**Bacillus subtilis purU Formyltetrahydrofolate deformylase**

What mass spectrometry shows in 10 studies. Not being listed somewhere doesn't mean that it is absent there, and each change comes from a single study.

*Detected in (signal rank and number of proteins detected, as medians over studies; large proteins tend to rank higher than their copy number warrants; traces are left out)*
* pellicle biofilm | #660 of 2500 (1 study)
* cultured cells | #670 of 1700 (6 studies, 390 to 800)
* spores and germinating cells | #830 of 1500 (1 study)
* spores | #940 of 1800 (1 study)

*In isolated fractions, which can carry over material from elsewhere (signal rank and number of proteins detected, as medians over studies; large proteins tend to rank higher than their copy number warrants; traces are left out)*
* cultured cells, soluble fraction | #270 of 1700 (1 study)

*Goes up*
* subtilin-induced IsaA production (2 h) vs non-induced, in cytosolic fraction of Bacillus subtilis 168 carrying pRAG3::isaA grown in LB medium: quantified only in IsaA induced (n=3)

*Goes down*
* 3% ethanol (60 min) vs untreated, in Bacillus subtilis PY79 wild-type cells: 1.6-fold (n=3)
* 3% ethanol (60 min) vs untreated, in rsbRA/rsbS stop-codon strain, in Bacillus subtilis PY79 cells with stop codons in rsbRA and rsbS and deletion of other stressosome components: 1.8-fold (n=3)
* 32 h vs 8 h of biofilm growth, in pellicle biofilm of Bacillus subtilis NCIB 3610: 1.8-fold (n=3)